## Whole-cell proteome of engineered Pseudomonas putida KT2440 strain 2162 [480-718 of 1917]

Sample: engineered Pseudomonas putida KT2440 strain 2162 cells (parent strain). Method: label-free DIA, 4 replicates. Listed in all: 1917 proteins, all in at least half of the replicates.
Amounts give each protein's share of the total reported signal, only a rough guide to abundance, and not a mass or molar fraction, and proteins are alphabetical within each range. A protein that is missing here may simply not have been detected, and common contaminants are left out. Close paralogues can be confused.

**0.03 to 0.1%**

| Gene | Accession | Protein |
| --- | --- | --- |
| algZ | Q88EJ2 | Alginate biosynthesis transcriptional activator |
| aroC | Q88LU7 | Chorismate synthase |
| aroF-1 | Q88KG6 | Phospho-2-dehydro-3-deoxyheptonate aldolase |
| aspA | Q88C45 | Aspartate ammonia-lyase |
| bamA | Q88MH2 | Outer membrane protein assembly factor BamA |
| bamD | Q88Q73 | Outer membrane protein assembly factor BamD |
| cafA | Q88PB3 | Cytoplasmic axial filament protein |
| chrR | Q88FF8 | Quinone reductase |
| crp | Q88QR4 | Catabolite gene activator Crp |
| cyoB | Q88PN6 | Cytochrome o ubiquinol oxidase, subunit I |
| cysH | Q88KG2 | Phosphoadenosine phosphosulfate reductase |
| eco | Q88IC7 | Ecotin |
| fadD2 | Q88EB6 | Long-chain-fatty-acid--CoA ligase |
| fbp | Q88CY9 | Fructose-1,6-bisphosphatase class 1 |
| ftsY | Q88CR9 | Signal recognition particle receptor FtsY |
| galU | Q88GA4 | UTP--glucose-1-phosphate uridylyltransferase |
| glmM | Q88DV3 | Phosphoglucosamine mutase |
| gpsA | Q88FC9 | Glycerol-3-phosphate dehydrogenase [NAD(P)+] |
| hisA | Q88R42 | 1-(5-phosphoribosyl)-5-[(5-phosphoribosylamino)methylideneamino] imidazole-4-carboxamide isomerase |
| hldE | Q88D93 | Bifunctional protein HldE |
| ispG | Q88PJ7 | 4-hydroxy-3-methylbut-2-en-1-yl diphosphate synthase (flavodoxin) |
| lepA | Q88MY7 | Elongation factor 4 |
| leuC | Q88LE8 | 3-isopropylmalate dehydratase large subunit |
| map | Q88MI1 | Methionine aminopeptidase |
| mfd | Q88KZ1 | Transcription-repair-coupling factor |
| parB | P0A151 | Probable chromosome-partitioning protein ParB |
| parC | Q88DB5 | DNA topoisomerase 4 subunit A |
| pcaR | Q88N41 | Pca regulon regulatory protein |
| ppx | Q88CG5 | Exopolyphosphatase |
| PP_0245 | Q88R88 | S1 RNA binding domain protein |
| PP_0382 | Q88QV2 | Carbon-nitrogen hydrolase family protein |
| PP_0482 | Q88QK8 | Ferroxidase |
| PP_0743 | Q88PV5 | Conserved protein with NAD(P)-binding Rossmann-fold domain |
| PP_0884 | Q88PG6 | Dipeptide ABC transporter, periplasmic peptide-binding protein |
| PP_1502 | Q88MR7 | OmpA family protein |
| PP_1876 | Q88LQ3 | ATP/GTP-binding protein of the AAA+ family |
| PP_2036 | Q88L99 | Dihydrodipicolinate synthase, putative |
| PP_2793 | Q88J56 | Acyl-CoA dehydrogenase family protein |
| PP_2942 | Q88IQ7 | Response regulator |
| PP_3092 | Q88IA7 | Type IV / VI secretion system DotU domain-containing protein |
| PP_3094 | Q88IA5 | Type VI secretion system lipoprotein TssJ |
| PP_3126 | Q88I75 | Polysaccharide export protein, putative |
| PP_3127 | Q88I74 | Exopolysaccharide transport protein, putative |
| PP_3145 | Q88I56 | DUF3313 domain-containing protein |
| PP_3166 | Q88GK8 | Catechol 1,2-dioxygenase |
| PP_3443 | Q88HB7 | Glyceraldehyde-3-phosphate dehydrogenase, putative |
| PP_3558 | Q88H07 | Amino acid transporter, periplasmic amino acid-binding protein, putative |
| PP_3611 | Q88GV6 | Uncharacterized protein |
| PP_3754 | Q88GH0 | Beta-ketothiolase |
| PP_3823 | Q88GA2 | Cytochrome c-type protein |
| PP_3904 | Q88G22 | Uncharacterized protein |
| PP_4532 | Q88ED3 | ATP-dependent RNA helicase, DEAD box family |
| PP_4870 | Q88DF5 | Azurin |
| PP_4898 | Q88DC9 | tRNA threonylcarbamoyladenosine biosynthesis protein TsaE |
| PP_4975 | Q88D52 | Long-chain acyl-CoA thioester hydrolase family protein |
| PP_5153 | Q88CM7 | Fumarylacetoacetate hydrolase family protein |
| PP_5184 | Q88CJ6 | Glutamine synthetase, putative |
| PP_5309 | Q88C74 | Transcriptional regulator, LysR family |
| purE | Q88C47 | N5-carboxyaminoimidazole ribonucleotide mutase |
| pyrD | Q88L40 | Dihydroorotate dehydrogenase (quinone) |
| pyrH | Q88MH8 | Uridylate kinase |
| recA | Q88ME4 | Protein RecA |
| rpmD | Q88QL7 | Large ribosomal subunit protein uL30 |
| rpoN | P0A171 | RNA polymerase sigma-54 factor |
| secB | Q88CX7 | Protein-export protein SecB |
| serC | Q88M07 | Phosphoserine aminotransferase |
| ssb | Q88QK5 | Single-stranded DNA-binding protein |
| sthA | Q88KY8 | Soluble pyridine nucleotide transhydrogenase |
| topA | Q88KZ9 | DNA topoisomerase 1 |
| ttg2D | Q88P91 | Toluene-tolerance protein |
| yidC | P0A140 | Membrane protein insertase YidC |

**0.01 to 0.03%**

| Gene | Accession | Name |
| --- | --- | --- |
| acdA | Q88H69 | Acyl-CoA dehydrogenase |
| algN | Q88MY9 | Sigma factor algU regulatory protein AlgN |
| algY | Q88MY8 | Alginate biosynthesis negative regulator, serine protease AlgY |
| argB | P59300 | Acetylglutamate kinase |
| argJ | P59612 | Arginine biosynthesis bifunctional protein ArgJ |
| aroB | Q88CV2 | 3-dehydroquinate synthase |
| astE | Q88EI7 | Succinylglutamate desuccinylase |
| atpE | Q88BW9 | ATP synthase subunit c |
| bioD | Q88QW8 | ATP-dependent dethiobiotin synthetase BioD |
| bkdA1 | Q88EQ2 | 2-oxoisovalerate dehydrogenase, alpha subunit |
| ccoO-2 | Q88F43 | Cytochrome c oxidase, cbb3-type, subunit II |
| crc | Q88C91 | Catabolite repression control protein |
| cspD | Q88FS3 | Cold-shock protein CspD |
| csuC | Q88KC9 | Type 1 pili usher pathway chaperone CsuC |
| cysS | Q88IU4 | Cysteine--tRNA ligase |
| ddlB | Q88N74 | D-alanine--D-alanine ligase B |
| der | Q88PJ3 | GTPase Der |
| dnaA | P0A116 | Chromosomal replication initiator protein DnaA |
| dnaJ | Q88DU3 | Chaperone protein DnaJ |
| dppA | Q88PG8 | Dipeptide ABC transporter, periplasmic dipeptide-binding protein |
| dppD | Q88PH1 | Dipeptide ABC transporter, ATP-binding protein |
| dxs | Q88QG7 | 1-deoxy-D-xylulose-5-phosphate synthase |
| elbB | Q88CG1 | Enhancing lycopene biosynthesis protein 2 |
| fabA | Q88FC4 | 3-hydroxydecanoyl-[acyl-carrier-protein] dehydratase |
| fabD | Q88LL7 | Malonyl CoA-acyl carrier protein transacylase |
| ffh | Q88MV7 | Signal recognition particle protein |
| gap-1 | Q88P44 | Glyceraldehyde-3-phosphate dehydrogenase |
| gcvH2 | Q88CI8 | Glycine cleavage system H protein 2 |
| gcvP2 | Q88CI9 | Glycine dehydrogenase (decarboxylating) 2 |
| glgB | Q88FN1 | 1,4-alpha-glucan branching enzyme GlgB |
| glgE | Q88FM9 | Alpha-1,4-glucan:maltose-1-phosphate maltosyltransferase |
| glmS | Q88BX8 | Glutamine--fructose-6-phosphate aminotransferase [isomerizing] |
| glnE | Q88QZ4 | Bifunctional glutamine synthetase adenylyltransferase/adenylyl-removing enzyme |
| glnS | Q88IU5 | Glutamine--tRNA ligase |
| gnd | Q88FP6 | 6-phosphogluconate dehydrogenase |
| gshB | Q88D35 | Glutathione synthetase |
| hfq | Q88DD3 | RNA-binding protein Hfq |
| hisB | Q88R45 | Imidazoleglycerol-phosphate dehydratase |
| hisC | Q88P86 | Histidinol-phosphate aminotransferase |
| hisH | Q88R44 | Imidazole glycerol phosphate synthase subunit HisH |
| hscA | Q88PK4 | Chaperone protein HscA homolog |
| iscU | Q88PK7 | Iron-sulfur cluster assembly scaffold protein IscU |
| ispB | Q88Q11 | Octylprenyl diphosphate synthase |
| ivd | Q88FM5 | Isovaleryl-CoA dehydrogenase |
| kdsA1 | Q88MG0 | 2-dehydro-3-deoxyphosphooctonate aldolase 1 |
| kdsA2/kdsA1 | Q88LX0 | 2-dehydro-3-deoxyphosphooctonate aldolase 2 |
| ligA | Q88F25 | DNA ligase |
| lon-1 | Q88MX5 | Lon protease |
| lysA-2 | Q88CF4 | Diaminopimelate decarboxylase |
| malQ | Q88FN7 | 4-alpha-glucanotransferase |
| metF | Q88D51 | Methylenetetrahydrofolate reductase |
| metH | Q88KB5 | 5-methyltetrahydrofolate--homocysteine methyltransferase |
| metY | Q88JW9 | O-acetylhomoserine sulfhydrylase |
| mscL | Q88E23 | Large-conductance mechanosensitive channel |
| murF | Q88N80 | UDP-N-acetylmuramoyl-tripeptide--D-alanyl-D-alanine ligase |
| mutS | Q88ME7 | DNA mismatch repair protein MutS |
| nrdB | Q88NN0 | Ribonucleoside-diphosphate reductase subunit beta |
| nuoI | Q88FH0 | NADH-quinone oxidoreductase subunit I |
| obg | Q88Q08 | GTPase Obg |
| opgG | Q88D03 | Glucans biosynthesis protein G |
| parE | Q88DB2 | DNA topoisomerase 4 subunit B |
| pcaC | Q88N35 | 4-carboxymuconolactone decarboxylase |
| pdxH | Q88NS5 | Pyridoxine/pyridoxamine 5'-phosphate oxidase |
| petB | Q88N94 | Cytochrome b |
| pheA | Q88M06 | Chorismate mutase/prephenate dehydratase |
| phoQ | Q88NM0 | Histidine kinase |
| ppc | Q88MR4 | Phosphoenolpyruvate carboxylase |
| pprA | Q88RE6 | Alginate biosynthesis protein PprA |
| PP_0112 | Q88RL7 | ABC transporter, periplasmic binding protein, putative |
| PP_0116 | Q88RL3 | Lipoprotein, putative |
| PP_0139 | Q88RJ0 | Lipoprotein, putative |
| PP_0168 | Q88RG2 | Surface adhesion protein, putative |
| PP_0183 | Q88RE7 | Glutathione S-transferase family protein |
| PP_0370 | Q88QW4 | Acyl-CoA dehydrogenase family protein |
| PP_0586 | Q88QA8 | Heavy metal translocating P-type ATPase |
| PP_0592 | Q88QA2 | Oxidoreductase, short chain dehydrogenase/reductase family |
| PP_0725 | Q88PX3 | TPR domain protein |
| PP_0750 | Q88PU8 | Aminopeptidase |
| PP_0763 | Q88PT5 | Medium-chain-fatty-acid CoA ligase |
| PP_0886 | Q88PG4 | DUF541 domain-containing protein |
| PP_0909 | Q88PE1 | Imelysin-like domain-containing protein |
| PP_0925 | Q88PC5 | Acyl-CoA dehydrogenase |
| PP_0953 | Q88P99 | ABC transporter, ATP-binding protein, putative |
| PP_0956 | Q88P96 | Phosphatase, YrbI family |
| PP_0998 | Q88P55 | DUF5064 domain-containing protein |
| PP_1057 | Q88NZ6 | Transcriptional regulator, PadR family |
| PP_1261 | Q88NF1 | D-isomer specific 2-hydroxyacid dehydrogenase family protein |
| PP_1291 | Q88NC1 | PhoH family protein |
| PP_1314 | Q88N98 | Oxidoreductase, aldo/keto reductase family |
| PP_1322 | Q88N90 | Lipoprotein, putative |
| PP_1347 | Q88N68 | Glutathione S-transferase family protein |
| PP_1372 | Q88N44 | AAA+ ATPase domain-containing protein |
| PP_1423 | Q88MZ5 | tRNA-modifying protein YgfZ |
| PP_1487 | Q88MT1 | Tellurite resistance TerB family protein |
| PP_1499 | Q88MS0 | Flavohemoglobin expression-modulating QEGLA motif protein |
| PP_1635 | Q88MD8 | DNA-binding response regulator |
| PP_1659 | Q88MB5 | Cytochrome C |
| PP_1763 | Q88M12 | Oxidoreductase, short chain dehydrogenase/reductase family |
| PP_1776 | Q88M00 | Mannose-6-phosphate isomerase/mannose-1-phosphate guanylyltransferase |
| PP_1791 | Q88LY5 | Aldolase/synthase, putative |
| PP_1826 | Q88LV1 | Hydrolase, isochorismatase family |
| PP_1874 | Q88LQ5 | Glutathione peroxidase |
| PP_2130 | Q88L07 | Soluble lytic transglycosylase, putative |
| PP_2152 | Q88KY7 | Glycerophosphoryl diester phosphodiesterase, putative |
| PP_2337 | Q88KF3 | Aconitate isomerase |
| PP_2867 | Q88IY2 | Pyridine nucleotide-disulphide oxidoreductase family protein |
| PP_3097 | Q88IA2 | Type VI secretion system baseplate subunit TssF |
| PP_3100 | Q88I99 | Type VI secretion protein |
| PP_3107 | Q88I92 | DUF1795 domain-containing protein |
| PP_3134 | Q88I67 | Conserved domain protein |
| PP_3288 | Q88HR5 | Universal stress protein family |
| PP_3431 | Q88HC9 | ThiJ/PfpI family protein |
| PP_3578 | Q88GY7 | Phosphoglucomutase, alpha-D-glucose phosphate-specific |
| PP_3671 | Q88GP7 | Oxidoreductase, aldo/keto reductase family |
| PP_3693 | Q88GM8 | Transcriptional regulator MvaT, P16 subunit, putative |
| PP_3822 | Q88GA3 | Cytochrome c family protein |
| PP_3954 | Q88FX3 | Periplasmic binding protein, putative |
| PP_3988 | Q88FU4 | ATP-binding protein |
| PP_3998 | Q88FT4 | Glutathione S-transferase domain protein |
| PP_4030 | Q88FQ7 | Enoyl-CoA hydratase/isomerase family protein |
| PP_4067 | Q88FM2 | Acetyl-CoA carboxylase, biotin carboxylase, putative |
| PP_4259 | Q88F40 | Iron-sulfur cluster-binding protein |
| PP_4448 | Q88EL4 | Helicase HerA central domain-containing protein |
| PP_4515 | Q88EF0 | Transcriptional regulator, MarR family |
| PP_4517 | Q88EE8 | YecA family protein |
| PP_4573 | Q88E93 | ATPase, AAA family |
| PP_4639 | Q88E29 | CobW/P47K family protein |
| PP_4657 | Q88E11 | Metallopeptidase, zinc binding |
| PP_4696 | Q88DX2 | Nitrogen regulation protein NR(I) |
| PP_4704 | Q88DW4 | DUF748 domain-containing protein |
| PP_4707 | Q88DW1 | OsmY-related protein |
| PP_4817 | Q88DK8 | MaoC domain protein |
| PP_4881 | Q88DE5 | Iron ABC transporter, periplasmic iron-binding protein, putative |
| PP_5024 | Q88D05 | Amino acid ABC transporter, periplasmic amino acid-binding protein |
| PP_5077 | Q88CV3 | SPOR domain-containing protein |
| PP_5112 | Q88CR8 | Zinc protease, putative |
| PP_5127 | Q88CQ3 | Ribosomal RNA large subunit methyltransferase I |
| PP_5156 | Q88CM4 | DUF4399 domain-containing protein |
| PP_5187 | Q88CJ4 | Thiamine triphosphatase |
| PP_5201 | Q88CI0 | UPF0149 protein PP_5201 |
| PP_5232 | Q88CE9 | Transcriptional regulator SutA RNAP-binding domain-containing protein |
| PP_5295 | Q88C88 | YicC family protein |
| PP_5332 | Q88C51 | Putative glucose-6-phosphate 1-epimerase |
| PP_5353 | Q88C30 | Tim44-like domain-containing protein |
| PP_5391 | Q88BZ2 | Uncharacterized protein |
| prfC | Q88PH8 | Peptide chain release factor 3 |
| prmB | Q88LV0 | 50S ribosomal protein L3 glutamine methyltransferase |
| proB | Q88Q07 | Glutamate 5-kinase |
| prpD | Q88KF2 | 2-methylcitrate dehydratase |
| purD | Q88DK2 | Phosphoribosylamine--glycine ligase |
| pyrR | Q88D31 | Transcriptional regulator PyrR |
| rlmL | Q88L39 | Ribosomal RNA large subunit methyltransferase K/L |
| rmlA | Q88LZ3 | Glucose-1-phosphate thymidylyltransferase |
| rmlB | Q88LZ1 | dTDP-glucose 4,6-dehydratase |
| rpe | Q88QS3 | Ribulose-phosphate 3-epimerase |
| rpmE | Q88CU3 | Large ribosomal subunit protein bL31 |
| rpmI | Q88K25 | Large ribosomal subunit protein bL35 |
| rsfS | Q88DL6 | Ribosomal silencing factor RsfS |
| rsmI | Q88N86 | Ribosomal RNA small subunit methyltransferase I |
| slyD | Q88PS2 | Peptidyl-prolyl cis-trans isomerase |
| speA | Q88QC7 | Biosynthetic arginine decarboxylase |
| spoT | Q88C81 | Guanosine-3',5'-bis(Diphosphate) 3'-pyrophosphohydrolase |
| tgt | Q88PL7 | Queuine tRNA-ribosyltransferase |
| thiD | Q88DP2 | Phosphomethylpyrimidine kinase |
| thrB | Q88RK8 | Homoserine kinase |
| trpC | Q88QR6 | Indole-3-glycerol phosphate synthase |
| trx-1 | Q88QI2 | Thioredoxin |
| ttg2C | Q88P92 | Toluene tolerance ABC transporter, periplasmic substrate-binding protein |